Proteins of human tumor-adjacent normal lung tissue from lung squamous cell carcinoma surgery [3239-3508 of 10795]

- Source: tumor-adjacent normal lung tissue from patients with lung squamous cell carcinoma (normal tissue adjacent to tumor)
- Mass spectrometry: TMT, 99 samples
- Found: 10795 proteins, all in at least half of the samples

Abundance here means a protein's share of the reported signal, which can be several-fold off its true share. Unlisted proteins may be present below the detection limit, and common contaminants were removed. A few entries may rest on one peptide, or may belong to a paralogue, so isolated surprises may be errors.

- STAT2, Signal transducer and activator of transcription 2 — 45 ppm
- NCBP2, Nuclear cap-binding protein subunit 2 — 45 ppm
- ASCC3, Activating signal cointegrator 1 complex subunit 3 — 45 ppm
- RABEP1, Rab GTPase-binding effector protein 1 — 45 ppm
- KCNAB2, Voltage-gated potassium channel subunit beta-2 — 45 ppm
- TSR1, Pre-rRNA-processing protein TSR1 homolog — 45 ppm
- HSPBP1, Hsp70-binding protein 1 — 45 ppm
- GSTZ1, Maleylacetoacetate isomerase — 45 ppm
- TRIM22, E3 ubiquitin-protein ligase TRIM22 — 45 ppm
- TIA1, Cytotoxic granule associated RNA binding protein TIA1 — 45 ppm
- DCTPP1, dCTP pyrophosphatase 1 — 45 ppm
- CPM, Carboxypeptidase M — 45 ppm
- FMO5, Flavin-containing monooxygenase 5 — 45 ppm
- SUOX, Sulfite oxidase, mitochondrial — 45 ppm
- LYVE1, Lymphatic vessel endothelial hyaluronic acid receptor 1 — 45 ppm
- PPP6R3, Serine/threonine-protein phosphatase 6 regulatory subunit 3 — 45 ppm
- RRM1, Ribonucleoside-diphosphate reductase large subunit — 45 ppm
- GTF2A2, Transcription initiation factor IIA subunit 2 — 45 ppm
- LPCAT2, Lysophosphatidylcholine acyltransferase 2 — 45 ppm
- SYAP1, Synapse-associated protein 1 — 45 ppm
- DRG2, Developmentally-regulated GTP-binding protein 2 — 45 ppm
- CD38, ADP-ribosyl cyclase/cyclic ADP-ribose hydrolase 1 — 45 ppm
- IGKV1-5, Immunoglobulin kappa variable 1-5 — 45 ppm
- FBXO45, F-box/SPRY domain-containing protein 1 — 45 ppm
- PRP4K, Serine/threonine-protein kinase PRP4 homolog — 45 ppm
- TRAM1, Translocating chain-associated membrane protein 1 — 45 ppm
- CCDC90B, Coiled-coil domain-containing protein 90B, mitochondrial — 45 ppm
- TBC1D10B, TBC1 domain family member 10B — 45 ppm
- ARG1, Arginase-1 — 44 ppm
- NCBP1, Nuclear cap-binding protein subunit 1 — 44 ppm
- AFG1L, AFG1-like ATPase — 44 ppm
- PTGR2, Prostaglandin reductase 2 — 44 ppm
- HECTD3, E3 ubiquitin-protein ligase HECTD3 — 44 ppm
- GPHN, Gephyrin — 44 ppm
- ZFPL1, Zinc finger protein-like 1 — 44 ppm
- PNPLA6, Patatin-like phospholipase domain-containing protein 6 — 44 ppm
- RPL39, Large ribosomal subunit protein eL39 — 44 ppm, detected in 90 of 99
- MRPS26, Small ribosomal subunit protein mS26 — 44 ppm
- NCALD, Neurocalcin-delta — 44 ppm
- EP300, Histone acetyltransferase p300 — 44 ppm
- CADM1, Cell adhesion molecule 1 — 44 ppm
- ABI3, ABI gene family member 3 — 44 ppm
- PPP4R2, Serine/threonine-protein phosphatase 4 regulatory subunit 2 — 44 ppm
- DDX3Y, ATP-dependent RNA helicase DDX3Y — 44 ppm
- ALG5, Dolichyl-phosphate beta-glucosyltransferase — 44 ppm
- MID1, E3 ubiquitin-protein ligase Midline-1 — 44 ppm
- TRMT112, Multifunctional methyltransferase subunit TRM112-like protein — 44 ppm
- NOC2L, Nucleolar complex protein 2 homolog — 44 ppm
- KLC4, Kinesin light chain 4 — 44 ppm
- HDHD5, Haloacid dehalogenase-like hydrolase domain-containing 5 — 44 ppm
- GLCE, D-glucuronyl C5-epimerase — 44 ppm
- POLR2H, DNA-directed RNA polymerases I, II, and III subunit RPABC3 — 44 ppm
- ABCC1, Multidrug resistance-associated protein 1 — 44 ppm
- GALT, Galactose-1-phosphate uridylyltransferase — 44 ppm
- MGST2, Microsomal glutathione S-transferase 2 — 44 ppm
- TERF2IP, Telomeric repeat-binding factor 2-interacting protein 1 — 44 ppm
- POLR3A, DNA-directed RNA polymerase III subunit RPC1 — 44 ppm
- NCK2, Cytoplasmic protein NCK2 — 44 ppm
- GFM1, Elongation factor G, mitochondrial — 44 ppm
- PDHX, Pyruvate dehydrogenase protein X component, mitochondrial — 44 ppm
- TACO1, Translational activator of cytochrome c oxidase 1 — 44 ppm
- CTSE, Cathepsin E — 44 ppm
- ZNF638, Zinc finger protein 638 — 44 ppm
- BPHL, Serine hydrolase BPHL — 44 ppm
- ADNP, Activity-dependent neuroprotector homeobox protein — 44 ppm
- SMCHD1, Structural maintenance of chromosomes flexible hinge domain-containing protein 1 — 44 ppm
- DOCK8, Dedicator of cytokinesis protein 8 — 44 ppm
- PALMD, Palmdelphin — 44 ppm
- ARFGEF1, Brefeldin A-inhibited guanine nucleotide-exchange protein 1 — 44 ppm
- NUDT9, ADP-ribose pyrophosphatase, mitochondrial — 44 ppm
- RHOT2, Mitochondrial Rho GTPase 2 — 44 ppm
- FAS, Tumor necrosis factor receptor superfamily member 6 — 44 ppm
- LCP2, Lymphocyte cytosolic protein 2 — 44 ppm
- DIP2B, Disco-interacting protein 2 homolog B — 44 ppm
- SEH1L, Nucleoporin SEH1 — 44 ppm
- MMAB, Corrinoid adenosyltransferase MMAB — 44 ppm
- OGT, UDP-N-acetylglucosamine--peptide N-acetylglucosaminyltransferase 110 kDa subunit — 44 ppm
- TBC1D17, TBC1 domain family member 17 — 43 ppm
- MTOR, Serine/threonine-protein kinase mTOR — 43 ppm
- PTGS1, Prostaglandin G/H synthase 1 — 43 ppm
- LTN1, E3 ubiquitin-protein ligase listerin — 43 ppm
- DNAJB4, DnaJ homolog subfamily B member 4 — 43 ppm
- TMED3, Transmembrane emp24 domain-containing protein 3 — 43 ppm
- PTPN2, Tyrosine-protein phosphatase non-receptor type 2 — 43 ppm
- FUNDC2, FUN14 domain-containing protein 2 — 43 ppm
- MSH2, DNA mismatch repair protein Msh2 — 43 ppm
- AGK, Acylglycerol kinase, mitochondrial — 43 ppm
- GGT5, Glutathione hydrolase 5 proenzyme — 43 ppm
- TMEM245, Transmembrane protein 245 — 43 ppm
- UBE2G1, Ubiquitin-conjugating enzyme E2 G1 — 43 ppm
- PGLYRP1, Peptidoglycan recognition protein 1 — 43 ppm
- DPM3, Dolichol-phosphate mannosyltransferase subunit 3 — 43 ppm
- IDO1, Indoleamine 2,3-dioxygenase 1 — 43 ppm
- CALB2, Calretinin — 43 ppm
- PCTP, Phosphatidylcholine transfer protein — 43 ppm
- MAD1L1, Mitotic spindle assembly checkpoint protein MAD1 — 43 ppm
- LPCAT3, Lysophospholipid acyltransferase 5 — 43 ppm
- LCAT, Phosphatidylcholine-sterol acyltransferase — 43 ppm
- ACP2, Lysosomal acid phosphatase — 43 ppm
- DCAF7, DDB1- and CUL4-associated factor 7 — 43 ppm
- FLT1, Vascular endothelial growth factor receptor 1 — 43 ppm
- GATD1, Glutamine amidotransferase-like class 1 domain-containing protein 1 — 43 ppm
- ALDH1A2, Retinal dehydrogenase 2 — 43 ppm
- LDB3, LIM domain-binding protein 3 — 43 ppm
- POTEF, POTE ankyrin domain family member F — 43 ppm
- PMPCB, Mitochondrial-processing peptidase subunit beta — 43 ppm
- CTTNBP2NL, CTTNBP2 N-terminal-like protein — 43 ppm
- NXF1, Nuclear RNA export factor 1 — 43 ppm
- TNS2, Tensin-2 — 43 ppm
- CLNS1A, Methylosome subunit pICln — 43 ppm
- RAP2B, Ras-related protein Rap-2b — 43 ppm
- USP24, Ubiquitin carboxyl-terminal hydrolase 24 — 43 ppm
- ICAM2, Intercellular adhesion molecule 2 — 43 ppm
- FAM91A1, Protein FAM91A1 — 43 ppm
- EIF2B3, Translation initiation factor eIF2B subunit gamma — 43 ppm
- CRAT, Carnitine O-acetyltransferase — 43 ppm
- MRPS2, Small ribosomal subunit protein uS2m — 43 ppm
- CDC73, Parafibromin — 43 ppm
- SERPINE2, Glia-derived nexin — 43 ppm
- ARFGAP1, ADP-ribosylation factor GTPase-activating protein 1 — 43 ppm
- CAMK1D, Calcium/calmodulin-dependent protein kinase type 1D — 43 ppm
- MEAK7, MTOR-associated protein MEAK7 — 43 ppm
- RTN1, Reticulon-1 — 43 ppm
- CRYM, Ketimine reductase mu-crystallin — 43 ppm
- YTHDF3, YTH domain-containing family protein 3 — 43 ppm
- HAAO, 3-hydroxyanthranilate 3,4-dioxygenase — 43 ppm
- WDR33, pre-mRNA 3' end processing protein WDR33 — 43 ppm
- GOLGA5, Golgin subfamily A member 5 — 43 ppm
- N4BP1, NEDD4-binding protein 1 — 43 ppm
- ATAD3A, ATPase family AAA domain-containing protein 3A — 42 ppm
- CD53, Leukocyte surface antigen CD53 — 42 ppm
- CSTF2, Cleavage stimulation factor subunit 2 — 42 ppm
- NDRG3, Protein NDRG3 — 42 ppm
- OGA, Protein O-GlcNAcase — 42 ppm
- CCDC43, Coiled-coil domain-containing protein 43 — 42 ppm
- ATXN2, Ataxin-2 — 42 ppm
- CACNA2D1, Voltage-dependent calcium channel subunit alpha-2/delta-1 — 42 ppm
- RASA1, Ras GTPase-activating protein 1 — 42 ppm
- SZRD1, SUZ RNA-binding domain-containing — 42 ppm
- ATP5MK, ATP synthase F(0) complex subunit k, mitochondrial — 42 ppm
- BABAM2, BRISC and BRCA1-A complex member 2 — 42 ppm
- BRD4, Bromodomain-containing protein 4 — 42 ppm
- LLGL1, Lethal(2) giant larvae protein homolog 1 — 42 ppm
- SIN3A, Paired amphipathic helix protein Sin3a — 42 ppm
- MCMBP, Mini-chromosome maintenance complex-binding protein — 42 ppm
- APLP2, Amyloid beta precursor like protein 2 — 42 ppm
- PCCB, Propionyl-CoA carboxylase beta chain, mitochondrial — 42 ppm
- LNPEP, Leucyl-cystinyl aminopeptidase — 42 ppm
- FCGRT, IgG receptor FcRn large subunit p51 — 42 ppm
- WDR81, WD repeat-containing protein 81 — 42 ppm
- COA6, Cytochrome c oxidase assembly factor 6 homolog — 42 ppm
- IFITM3, Interferon-induced transmembrane protein 3 — 42 ppm
- PRPF38B, Pre-mRNA-splicing factor 38B — 42 ppm
- PGM2L1, Glucose 1,6-bisphosphate synthase — 42 ppm
- OCLN, Occludin — 42 ppm
- CLPP, ATP-dependent Clp protease proteolytic subunit, mitochondrial — 42 ppm
- CA13, Carbonic anhydrase 13 — 42 ppm
- COMMD6, COMM domain-containing protein 6 — 42 ppm
- DNAJB2, DnaJ homolog subfamily B member 2 — 42 ppm
- KDM3B, Lysine-specific demethylase 3B — 42 ppm
- EPHX2, Bifunctional epoxide hydrolase 2 — 42 ppm
- NCOR1, Nuclear receptor corepressor 1 — 42 ppm
- DHX36, ATP-dependent DNA/RNA helicase DHX36 — 42 ppm
- PDP1, [Pyruvate dehydrogenase [acetyl-transferring]]-phosphatase 1, mitochondrial — 42 ppm
- PEX19, Peroxisomal biogenesis factor 19 — 42 ppm
- ZNFX1, NFX1-type zinc finger-containing protein 1 — 42 ppm
- SH3BGRL2, SH3 domain-binding glutamic acid-rich-like protein 2 — 42 ppm
- CASP10, Caspase-10 — 42 ppm
- NIPBL, Nipped-B-like protein — 42 ppm
- CIB1, Calcium and integrin-binding protein 1 — 42 ppm
- CYRIA, CYFIP-related Rac1 interactor A — 42 ppm
- GABPB1, GA-binding protein subunit beta-1 — 42 ppm
- ACSS3, Acyl-CoA synthetase short-chain family member 3, mitochondrial — 42 ppm
- PAK1, Serine/threonine-protein kinase PAK 1 — 42 ppm
- ATP2B1, Plasma membrane calcium-transporting ATPase 1 — 42 ppm
- NXN, Nucleoredoxin — 42 ppm
- STRN3, Striatin-3 — 42 ppm
- DAGLB, Diacylglycerol lipase-beta — 42 ppm
- IDUA, Alpha-L-iduronidase — 42 ppm
- GBP6, Guanylate-binding protein 6 — 42 ppm
- GON4L, GON-4-like protein — 42 ppm
- ZW10, Centromere/kinetochore protein zw10 homolog — 41 ppm
- MAPRE3, Microtubule-associated protein RP/EB family member 3 — 41 ppm
- MECOM, Histone-lysine N-methyltransferase MECOM — 41 ppm
- PF4, Platelet factor 4 — 41 ppm
- RB1CC1, RB1-inducible coiled-coil protein 1 — 41 ppm
- GUCY1B1, Guanylate cyclase soluble subunit beta-1 — 41 ppm
- AK4, Adenylate kinase 4, mitochondrial — 41 ppm
- SPG11, Spatacsin — 41 ppm
- DNTTIP2, Deoxynucleotidyltransferase terminal-interacting protein 2 — 41 ppm
- PTK2B, Protein-tyrosine kinase 2-beta — 41 ppm
- LRRK2, Leucine-rich repeat serine/threonine-protein kinase 2 — 41 ppm
- DOK2, Docking protein 2 — 41 ppm
- SMAP1, Stromal membrane-associated protein 1 — 41 ppm
- UBE3A, Ubiquitin-protein ligase E3A — 41 ppm
- MAPK1IP1L, MAPK-interacting and spindle-stabilizing protein-like — 41 ppm
- RAB2B, Ras-related protein Rab-2B — 41 ppm
- CPQ, Carboxypeptidase Q — 41 ppm
- RTF1, RNA polymerase-associated protein RTF1 homolog — 41 ppm
- ARMC10, Armadillo repeat-containing protein 10 — 41 ppm
- MRPL43, Large ribosomal subunit protein mL43 — 41 ppm
- ASPSCR1, Tether containing UBX domain for GLUT4 — 41 ppm
- PSTPIP2, Proline-serine-threonine phosphatase-interacting protein 2 — 41 ppm
- MAGI3, Membrane-associated guanylate kinase, WW and PDZ domain-containing protein 3 — 41 ppm
- MED10, Mediator of RNA polymerase II transcription subunit 10 — 41 ppm
- GOPC, Golgi-associated PDZ and coiled-coil motif-containing protein — 41 ppm
- NTM, Neurotrimin — 41 ppm
- LYN, Tyrosine-protein kinase Lyn — 41 ppm
- LRRC40, Leucine-rich repeat-containing protein 40 — 41 ppm
- ENSG00000109113 — 41 ppm
- F5, Coagulation factor V — 41 ppm
- SEC63, Translocation protein SEC63 homolog — 41 ppm
- CRTAP, Cartilage-associated protein — 41 ppm
- PLXNA1, Plexin-A1 — 41 ppm
- TRIM65, E3 ubiquitin-protein ligase TRIM65 — 41 ppm
- ACYP1, Acylphosphatase-1 — 41 ppm
- FOXK1, Forkhead box protein K1 — 41 ppm
- EIF3C, Eukaryotic translation initiation factor 3 subunit C — 41 ppm
- BTAF1, TATA-binding protein-associated factor 172 — 41 ppm
- BICD2, Protein bicaudal D homolog 2 — 41 ppm
- WDR7, WD repeat-containing protein 7 — 41 ppm
- STX5, Syntaxin-5 — 41 ppm
- SAA1, Serum amyloid A-1 protein — 41 ppm
- MTUS1, Microtubule-associated tumor suppressor 1 — 41 ppm
- TUBB2A, Tubulin beta-2A chain — 41 ppm
- PLEKHA2, Pleckstrin homology domain-containing family A member 2 — 41 ppm
- GTF2B, Transcription initiation factor IIB — 41 ppm
- NUP85, Nuclear pore complex protein Nup85 — 41 ppm
- MACROD1, ADP-ribose glycohydrolase MACROD1 — 41 ppm
- SMNDC1, Survival of motor neuron-related-splicing factor 30 — 41 ppm
- RBM12B, RNA-binding protein 12B — 41 ppm
- EMC8, ER membrane protein complex subunit 8 — 41 ppm
- LPXN, Leupaxin — 41 ppm
- RAB32, Ras-related protein Rab-32 — 40 ppm
- VPS4A, Vacuolar protein sorting-associated protein 4A — 40 ppm
- HPGDS, Hematopoietic prostaglandin D synthase — 40 ppm
- ENOSF1, Mitochondrial enolase superfamily member 1 — 40 ppm
- SEC24A, Protein transport protein Sec24A — 40 ppm
- HEXIM1, Protein HEXIM1 — 40 ppm
- ENSG00000181222 — 40 ppm
- MEPCE, 7SK snRNA methylphosphate capping enzyme — 40 ppm
- IGLV5-45, Immunoglobulin lambda variable 5-45 — 40 ppm, detected in 91 of 99
- GALNT2, Polypeptide N-acetylgalactosaminyltransferase 2 — 40 ppm
- RABL6, Rab-like protein 6 — 40 ppm
- AGFG2, Arf-GAP domain and FG repeat-containing protein 2 — 40 ppm
- NFKB2, Nuclear factor NF-kappa-B p100 subunit — 40 ppm
- SPCS1, Signal peptidase complex subunit 1 — 40 ppm
- MRPL38, Large ribosomal subunit protein mL38 — 40 ppm
- ABLIM3, Actin-binding LIM protein 3 — 40 ppm
- RABL3, Rab-like protein 3 — 40 ppm
- PPP1R12B, Protein phosphatase 1 regulatory subunit 12B — 40 ppm
- PIK3R4, Phosphoinositide 3-kinase regulatory subunit 4 — 40 ppm
- GSTM1, Glutathione S-transferase Mu 1 — 40 ppm
- MICU1, Calcium uptake protein 1, mitochondrial — 40 ppm
- TBC1D9B, TBC1 domain family member 9B — 40 ppm
- PHIP, PH-interacting protein — 40 ppm
- FMNL2, Formin-like protein 2 — 40 ppm
- TMEM30A, Cell cycle control protein 50A — 40 ppm
- UBXN7, UBX domain-containing protein 7 — 40 ppm
- CARS2, Probable cysteine--tRNA ligase, mitochondrial — 40 ppm
- RIPK1, Receptor-interacting serine/threonine-protein kinase 1 — 40 ppm
- NFIC, Nuclear factor 1 C-type — 40 ppm
- TSGA10, Testis-specific gene 10 protein — 40 ppm
- SAMD9, Sterile alpha motif domain-containing protein 9 — 40 ppm
- CNPY4, Protein canopy homolog 4 — 40 ppm
- STX11, Syntaxin-11 — 40 ppm
- AAR2, Protein AAR2 homolog — 40 ppm
- CXCL17, C-X-C motif chemokine 17 — 40 ppm
- TGFBRAP1, Transforming growth factor-beta receptor-associated protein 1 — 40 ppm
- S100B, Protein S100-B — 40 ppm